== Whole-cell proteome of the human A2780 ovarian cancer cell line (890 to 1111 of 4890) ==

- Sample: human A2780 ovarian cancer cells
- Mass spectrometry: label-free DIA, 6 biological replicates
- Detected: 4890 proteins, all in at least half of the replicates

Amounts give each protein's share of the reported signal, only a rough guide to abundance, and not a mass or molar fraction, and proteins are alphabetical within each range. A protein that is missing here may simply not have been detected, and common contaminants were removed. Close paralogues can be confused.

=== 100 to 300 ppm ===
Gene,Protein id,Protein name
AASDHPPT,Q9NRN7,L-aminoadipate-semialdehyde dehydrogenase-phosphopantetheinyl transferase
ABCE1,P61221,ATP-binding cassette sub-family E member 1
ABHD14B,Q96IU4,Putative protein-lysine deacylase ABHD14B
ACACA,Q13085,Acetyl-CoA carboxylase 1
ACTN4,O43707,Alpha-actinin-4
ACTR3,P61158,Actin-related protein 3
ADAR,P55265,Double-stranded RNA-specific adenosine deaminase
ADH5,P11766,Alcohol dehydrogenase class-3
ADSS2,P30520,Adenylosuccinate synthetase isozyme 2
AKR1A1,P14550,Aldo-keto reductase family 1 member A1
ALDH1B1,P30837,"Aldehyde dehydrogenase X, mitochondrial"
ALDH1L1/ALDH1L2,O75891,Cytosolic 10-formyltetrahydrofolate dehydrogenase
ALDH9A1,P49189,4-trimethylaminobutyraldehyde dehydrogenase
ALYREF,Q86V81,THO complex subunit 4
ANXA11,P50995,Annexin A11
ANXA2,P07355,Annexin A2
AP2B1/AP1B1,P63010,AP-2 complex subunit beta
ARF4,P18085,ADP-ribosylation factor 4
ARHGAP1,Q07960,Rho GTPase-activating protein 1
ARL2,P36404,ADP-ribosylation factor-like protein 2
ATP5MK,Q96IX5,"ATP synthase F(0) complex subunit k, mitochondrial"
ATP6V1B2,P21281,"V-type proton ATPase subunit B, brain isoform"
ATP6V1E1,P36543,V-type proton ATPase subunit E 1
ATXN2L,Q8WWM7,Ataxin-2-like protein
BAX,Q07812,Apoptosis regulator BAX
BCAT1,P54687,"Branched-chain-amino-acid aminotransferase, cytosolic"
CAPRIN1,Q14444,Caprin-1
CASP3,P42574,Caspase-3
CBX1,P83916,Chromobox protein homolog 1
CBX5,P45973,Chromobox protein homolog 5
CCDC6,Q16204,Coiled-coil domain-containing protein 6
CDC37,Q16543,Hsp90 co-chaperone Cdc37
CDC5L,Q99459,Cell division cycle 5-like protein
CDC73,Q6P1J9,Parafibromin
CDK11B/CDK11A,P21127,Cyclin-dependent kinase 11B
CHCHD2,Q9Y6H1,Coiled-coil-helix-coiled-coil-helix domain-containing protein 2
CHD4,Q14839,Chromodomain-helicase-DNA-binding protein 4
CHORDC1,Q9UHD1,Cysteine and histidine-rich domain-containing protein 1
CIRBP,Q14011,Cold-inducible RNA-binding protein
CISD2,Q8N5K1,CDGSH iron-sulfur domain-containing protein 2
CLINT1,Q14677,Clathrin interactor 1
CNN2,Q99439,Calponin-2
CNN3,Q15417,Calponin-3
CNPY2,Q9Y2B0,Protein canopy homolog 2
COPG1,Q9Y678,Coatomer subunit gamma-1
CPD,O75976,Carboxypeptidase D
CRTAP,O75718,Cartilage-associated protein
CTSD,P07339,Cathepsin D
CUL1,Q13616,Cullin-1
CYB5R3,P00387,NADH-cytochrome b5 reductase 3
CYFIP1,Q7L576,Cytoplasmic FMR1-interacting protein 1
DDR2,Q16832,Discoidin domain-containing receptor 2
DDX46,Q7L014,Probable ATP-dependent RNA helicase DDX46
DECR1,Q16698,"2,4-dienoyl-CoA reductase [(3E)-enoyl-CoA-producing], mitochondrial"
DLST,P36957,"Dihydrolipoyllysine-residue succinyltransferase component of 2-oxoglutarate dehydrogenase complex, mitochondrial"
DNAJA1,P31689,DnaJ homolog subfamily A member 1
DNAJC2,Q99543,DnaJ homolog subfamily C member 2
DNAJC8,O75937,DnaJ homolog subfamily C member 8
DNPH1,O43598,5-hydroxymethyl-dUMP N-hydrolase
DYNC1LI2,O43237,Cytoplasmic dynein 1 light intermediate chain 2
ECH1,Q13011,"Delta(3,5)-Delta(2,4)-dienoyl-CoA isomerase, mitochondrial"
EDF1,O60869,Endothelial differentiation-related factor 1
EIF1AX,P47813,"Eukaryotic translation initiation factor 1A, X-chromosomal"
EIF3I,Q13347,Eukaryotic translation initiation factor 3 subunit I
EIF3L,Q9Y262,Eukaryotic translation initiation factor 3 subunit L
EIF3M,Q7L2H7,Eukaryotic translation initiation factor 3 subunit M
EIF6,P56537,Eukaryotic translation initiation factor 6
ELOVL5,Q9NYP7,Very long chain fatty acid elongase 5
EMG1,Q92979,Ribosomal RNA small subunit methyltransferase NEP1
ENSA,O43768,Alpha-endosulfine
ERP44,Q9BS26,Endoplasmic reticulum resident protein 44
FADS1,O60427,Acyl-CoA (8-3)-desaturase
FARSB,Q9NSD9,Phenylalanine--tRNA ligase beta subunit
FDXR,P22570,"NADPH:adrenodoxin oxidoreductase, mitochondrial"
FKBP5,Q13451,Peptidyl-prolyl cis-trans isomerase FKBP5
GET3,O43681,ATPase GET3
GFM1,Q96RP9,"Elongation factor G, mitochondrial"
HACD3,Q9P035,Very-long-chain (3R)-3-hydroxyacyl-CoA dehydratase 3
HDLBP,Q00341,Vigilin
HEATR1,Q9H583,HEAT repeat-containing protein 1
HEXB,P07686,Beta-hexosaminidase subunit beta
HK1,P19367,Hexokinase-1
HM13,Q8TCT9,Signal peptide peptidase
HMGCS1,Q01581,"Hydroxymethylglutaryl-CoA synthase, cytoplasmic"
HNRNPF,P52597,Heterogeneous nuclear ribonucleoprotein F
HSD17B11,Q8NBQ5,Estradiol 17-beta-dehydrogenase 11
IGF2BP2,Q9Y6M1,Insulin-like growth factor 2 mRNA-binding protein 2
IMMT,Q16891,MICOS complex subunit MIC60
IMPDH2,P12268,Inosine-5'-monophosphate dehydrogenase 2
IPO4,Q8TEX9,Importin-4
KDM1A,O60341,Lysine-specific histone demethylase 1A
KIAA0319L,Q8IZA0,Dyslexia-associated protein KIAA0319-like protein
KIF2A,O00139,Kinesin-like protein KIF2A
KPNA2,P52292,Importin subunit alpha-1
LIN7C,Q9NUP9,Protein lin-7 homolog C
LRRC47,Q8N1G4,Leucine-rich repeat-containing protein 47
LSM6,P62312,U6 snRNA-associated Sm-like protein LSm6
LSM8,O95777,U6 snRNA-associated Sm-like protein LSm8
MAGOH/MAGOHB,P61326,Protein mago nashi homolog
MANF,P55145,Mesencephalic astrocyte-derived neurotrophic factor
MARCKSL1,P49006,MARCKS-related protein
MRPL19,P49406,Large ribosomal subunit protein bL19m
MRPL41,Q8IXM3,Large ribosomal subunit protein mL41
MRPL45,Q9BRJ2,Large ribosomal subunit protein mL45
MRTO4,Q9UKD2,mRNA turnover protein 4 homolog
MSH2,P43246,DNA mismatch repair protein Msh2
MTA2,O94776,Metastasis-associated protein MTA2
MVP,Q14764,Major vault protein
MYADM,Q96S97,Myeloid-associated differentiation marker
MYO1D,O94832,Unconventional myosin-Id
NAA15,Q9BXJ9,"N-alpha-acetyltransferase 15, NatA auxiliary subunit"
NCBP1,Q09161,Nuclear cap-binding protein subunit 1
NCK1,P16333,SH2/SH3 adapter protein NCK1
NCSTN,Q92542,Nicastrin
NDUFA2,O43678,NADH dehydrogenase [ubiquinone] 1 alpha subcomplex subunit 2
NDUFA4,O00483,Cytochrome c oxidase subunit NDUFA4
NDUFA9,Q16795,"NADH dehydrogenase [ubiquinone] 1 alpha subcomplex subunit 9, mitochondrial"
NDUFAF2,Q8N183,NADH dehydrogenase [ubiquinone] 1 alpha subcomplex assembly factor 2
NDUFB4,O95168,NADH dehydrogenase [ubiquinone] 1 beta subcomplex subunit 4
NDUFS2,O75306,"NADH dehydrogenase [ubiquinone] iron-sulfur protein 2, mitochondrial"
NDUFS3,O75489,"NADH dehydrogenase [ubiquinone] iron-sulfur protein 3, mitochondrial"
NHP2,Q9NX24,H/ACA ribonucleoprotein complex subunit 2
NMT1,P30419,Glycylpeptide N-tetradecanoyltransferase 1
NOLC1,Q14978,Nucleolar and coiled-body phosphoprotein 1
NOP56,O00567,Nucleolar protein 56
NOP58,Q9Y2X3,Nucleolar protein 58
NOSIP,Q9Y314,Nitric oxide synthase-interacting protein
NSUN2,Q08J23,RNA cytosine C(5)-methyltransferase NSUN2
NUP155,O75694,Nuclear pore complex protein Nup155
NUP210,Q8TEM1,Nuclear pore membrane glycoprotein 210
NUP214,P35658,Nuclear pore complex protein Nup214
NUP85,Q9BW27,Nuclear pore complex protein Nup85
P4HA1,P13674,Prolyl 4-hydroxylase subunit alpha-1
PAPSS1,O43252,Bifunctional 3'-phosphoadenosine 5'-phosphosulfate synthase 1
PDCD5,O14737,Programmed cell death protein 5
PDCD6,O75340,Programmed cell death protein 6
PES1,O00541,Pescadillo homolog
PFDN5,Q99471,Prefoldin subunit 5
PGAM5,Q96HS1,"Serine/threonine-protein phosphatase PGAM5, mitochondrial"
PGRMC2,O15173,Membrane-associated progesterone receptor component 2
PI15,O43692,Peptidase inhibitor 15
PIN1,Q13526,Peptidyl-prolyl cis-trans isomerase NIMA-interacting 1
PLIN3,O60664,Perilipin-3
PMPCB,O75439,Mitochondrial-processing peptidase subunit beta
PNPLA6,Q8IY17,Patatin-like phospholipase domain-containing protein 6
POLD1,P28340,DNA polymerase delta catalytic subunit
POLR1C,O15160,DNA-directed RNA polymerases I and III subunit RPAC1
POLR2A,P24928,DNA-directed RNA polymerase II subunit RPB1
PPID,Q08752,Peptidyl-prolyl cis-trans isomerase D
PPM1G,O15355,Protein phosphatase 1G
PPP1R12A,O14974,Protein phosphatase 1 regulatory subunit 12A
PPP2R2A,P63151,Serine/threonine-protein phosphatase 2A 55 kDa regulatory subunit B alpha isoform
PRDX4,Q13162,Peroxiredoxin-4
PRKAR2A,P13861,cAMP-dependent protein kinase type II-alpha regulatory subunit
PRPF19,Q9UMS4,Pre-mRNA-processing factor 19
PRPF6,O94906,Pre-mRNA-processing factor 6
PRRC2C,Q9Y520,Protein PRRC2C
PSMB2,P49721,Proteasome subunit beta type-2
PSME3,P61289,Proteasome activator complex subunit 3
PSPC1,Q8WXF1,Paraspeckle component 1
PUS1,Q9Y606,Pseudouridylate synthase 1 homolog
RAB11B,Q15907,Ras-related protein Rab-11B
RAB18,Q9NP72,Ras-related protein Rab-18
RAB5C,P51148,Ras-related protein Rab-5C
RAC1,P63000,Ras-related C3 botulinum toxin substrate 1
RAC3/RAC1,P60763,Ras-related C3 botulinum toxin substrate 3
RECQL,P46063,ATP-dependent DNA helicase Q1
RFC4,P35249,Replication factor C subunit 4
RFC5,P40937,Replication factor C subunit 5
RPA2,P15927,Replication protein A 32 kDa subunit
RPL36A,P83881,Large ribosomal subunit protein eL42
RRBP1,Q9P2E9,Ribosome-binding protein 1
RTRAF,Q9Y224,"RNA transcription, translation and transport factor protein"
SAE1,Q9UBE0,SUMO-activating enzyme subunit 1
SART3,Q15020,"Spliceosome associated factor 3, U4/U6 recycling protein"
SCCPDH,Q8NBX0,Saccharopine dehydrogenase-like oxidoreductase
SCD,O00767,Stearoyl-CoA desaturase
SCEL,O95171,Sciellin
SCRN1,Q12765,Secernin-1
SEC31A,O94979,Protein transport protein Sec31A
SEC61A1,P61619,Protein transport protein Sec61 subunit alpha isoform 1
SF3A1,Q15459,Splicing factor 3A subunit 1
SFXN1,Q9H9B4,Sideroflexin-1
SGTA,O43765,Small glutamine-rich tetratricopeptide repeat-containing protein alpha
SH3BGRL,O75368,Adapter SH3BGRL
SLC25A10,Q9UBX3,Mitochondrial dicarboxylate carrier
SLC44A1,Q8WWI5,Choline transporter-like protein 1
SMC5,Q8IY18,Structural maintenance of chromosomes protein 5
SNCA,P37840,Alpha-synuclein
SNW1,Q13573,SNW domain-containing protein 1
SPCS2,Q15005,Signal peptidase complex subunit 2
SPCS3,P61009,Signal peptidase complex subunit 3
SRRT,Q9BXP5,Serrate RNA effector molecule homolog
SSR4,P51571,Translocon-associated protein subunit delta
STEAP4,Q687X5,Metalloreductase STEAP4
SUCLA2,Q9P2R7,"Succinate--CoA ligase [ADP-forming] subunit beta, mitochondrial"
SURF4,O15260,Surfeit locus protein 4
TM9SF4,Q92544,Transmembrane 9 superfamily member 4
TMED10,P49755,Transmembrane emp24 domain-containing protein 10
TMEM106B,Q9NUM4,Transmembrane protein 106B
TMEM167A,Q8TBQ9,Protein kish-A
TMEM33,P57088,Transmembrane protein 33
TMEM97,Q5BJF2,Sigma intracellular receptor 2
TNKS1BP1,Q9C0C2,182 kDa tankyrase-1-binding protein
TOP2A,P11388,DNA topoisomerase 2-alpha
TOR1AIP1,Q5JTV8,Torsin-1A-interacting protein 1
TP53I3,Q53FA7,Quinone oxidoreductase PIG3
TPP2,P29144,Tripeptidyl-peptidase 2
TSN,Q15631,Translin
UBA6,A0AVT1,Ubiquitin-like modifier-activating enzyme 6
UBE2D3/UBE2D2,P61077,Ubiquitin-conjugating enzyme E2 D3
UBE2E1/UBE2E2,P51965,Ubiquitin-conjugating enzyme E2 E1
UBTF,P17480,Nucleolar transcription factor 1
UCHL1,P09936,Ubiquitin carboxyl-terminal hydrolase isozyme L1
UFM1,P61960,Ubiquitin-fold modifier 1
UGP2,Q16851,UTP--glucose-1-phosphate uridylyltransferase
UPF1,Q92900,Regulator of nonsense transcripts 1
UPP1,Q16831,Uridine phosphorylase 1
UTP18,Q9Y5J1,U3 small nucleolar RNA-associated protein 18 homolog
WDR43,Q15061,WD repeat-containing protein 43
WDR77,Q9BQA1,Methylosome protein WDR77
XRN2,Q9H0D6,5'-3' exoribonuclease 2